## ZSWIM6 – Zinc finger SWIM domain-containing protein 6, Homo sapiens

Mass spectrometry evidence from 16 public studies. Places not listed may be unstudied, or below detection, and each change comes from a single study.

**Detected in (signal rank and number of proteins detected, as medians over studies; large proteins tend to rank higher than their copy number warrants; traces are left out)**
- heart left ventricle  #1700 of 2500 (1 study)
- HUVEC  #3200 of 6500 (1 study)

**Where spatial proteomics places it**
- nucleus  NCI-H2009 cells

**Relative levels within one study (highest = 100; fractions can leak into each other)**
- NALM-16 cells 100, Kasumi-2 cells 86, KOPN-8 cells 84, COG-LL-355h cells 80, down to MOLT-3 cells 21
- fractions of neural stem cells: nucleus 100, whole 38, cytosol 33

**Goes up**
- CR-1-31-B (10 nM, 36 h) vs DMSO, in human A375 melanoma cells: quantified only in A375 CR-1-31-B (n=4)
- MLN4924 (2 µM, 6 h) vs DMSO, in human HEK293T cells: 2.7x (n=3)
- MLN4924 (2 µM, 24 h) vs DMSO, in human HEK293T cells: 7.4x (n=3)
- elesclomol with CuCl2 vs vehicle (DMSO), in human HT-1080 fibrosarcoma cells: 1.6x (n=3)
- 8 uM Bortezomib (4 h) vs untreated, proliferative cells, in human IMR90 lung fibroblasts: 4x (n=4)
- 8 uM Bortezomib (4 h) vs untreated, senescent cells, in human IMR90 lung fibroblasts: 4.6x (n=4)
- day 10 vs day 0 of neuronal differentiation, in H9 human embryonic stem cells differentiating into induced neurons by NGN2 induction: 1.3x (n=2)
- day 3 of neuronal differentiation vs undifferentiated iPSCs, in human KOLF2.1J iPSCs differentiated into neurons in culture: 3x (n=5)
- day 7 of neuronal differentiation vs undifferentiated iPSCs, in human KOLF2.1J iPSCs differentiated into neurons in culture: 2.8x (n=5)
- day 10 of neuronal differentiation vs undifferentiated iPSCs, in human KOLF2.1J iPSCs differentiated into neurons in culture: 3.1x (n=5)
- day 14 of neuronal differentiation vs undifferentiated iPSCs, in human KOLF2.1J iPSCs differentiated into neurons in culture: 2.2x (n=5)
- TBXT-inhibiting DARPin D4 vs control DARPin E3_5, both with non-targeting sgRNA, in human UM-Chor1 chordoma cells expressing Cas9: 2.1x (n=3)
- TBXT-inhibiting DARPin D4 vs control DARPin E3_5, both with IGFBP3 knockout, in human UM-Chor1 chordoma cells expressing Cas9: 1.8x (n=3)

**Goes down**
- A-83-01 vs no inhibitor, both with TGFb, in human LX2 hepatic stellate cells: 2.6x (n=3)
- 5 uM brequinar (24 h) vs DMSO, in human PaTu-8988T pancreatic cancer cells: 2.5x (n=3)

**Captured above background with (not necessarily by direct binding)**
- FLAG-STREP-Elongin-C/MYC-Elongin-B pull-down vs FLAG-STREP empty vector pull-down, in anti-FLAG/STREP affinity purifications from human HEK293T cells: quantified only in Elongin-C bait (n=3)

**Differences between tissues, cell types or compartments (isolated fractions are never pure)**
- nucleus vs whole cell input, in human neural stem cells: 2.7x higher (n=4)
- nucleus vs cytosol, in human neural stem cells: 3x higher (n=4)

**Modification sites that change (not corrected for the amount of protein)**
- K12 acetylation (Q9HCJ5): MS-275 (3 µM, 6 h) vs untreated, in human HAP1 cells: 1.5x higher (n=3)
- K12 acetylation (Q9HCJ5): MS-275 (3 µM, 24 h) vs untreated, in human HAP1 cells: 3.2x higher (n=3)